Gpr162, G protein-coupled receptor 162, Rattus norvegicus

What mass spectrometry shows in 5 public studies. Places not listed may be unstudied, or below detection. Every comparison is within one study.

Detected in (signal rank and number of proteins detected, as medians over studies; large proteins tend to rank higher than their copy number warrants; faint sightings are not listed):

- cerebellum molecular layer: no. 2700 of 5100 (1 study)
- hippocampus: no. 4600 of 8500 (2 studies, 3600 to 5600)

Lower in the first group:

- angiotumoroid (tumor cells plus microvascular fragments) vs tumor cell spheroid [angiotumoroids of primary rat breast tumor cells co-cultured with adipose-derived microvascular fragments in low-attachment culture vs spheroids of primary rat breast tumor cells grown in low-attachment culture]: quantified only in Tumor spheroid (n=4)

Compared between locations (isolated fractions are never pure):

- defect callus with scaffold vs contralateral bone, non-diabetic rats, 21 days [femoral bone tissue of rats]: 1.8-fold higher (n=4)
- defect callus with scaffold vs contralateral bone, diabetic rats, 21 days [femoral bone tissue of rats]: 1.5-fold higher (n=4)